Escherichia coli gudP, Probable galactarate/D-glucarate transporter GudP

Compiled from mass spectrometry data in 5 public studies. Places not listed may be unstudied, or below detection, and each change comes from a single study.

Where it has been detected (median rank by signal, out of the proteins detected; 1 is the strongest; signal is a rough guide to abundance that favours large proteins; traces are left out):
- cultured cells — rank 1100 of 2400 (3 studies, 930 to 1500)

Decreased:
- nitroxoline-resistant mutant M1 vs wild type [Escherichia coli ATCC 25922 grown to early stationary phase in Mueller-Hinton broth]: 2.8x (n=4)
- nitroxoline-resistant mutant M7 vs wild type [Escherichia coli ATCC 25922 grown to early stationary phase in Mueller-Hinton broth]: 3.1x (n=4)
- corramycin (0.125x MIC) vs DMSO [Escherichia coli ATCC 25922 cells grown in LB to early stationary phase]: 3x (n=4)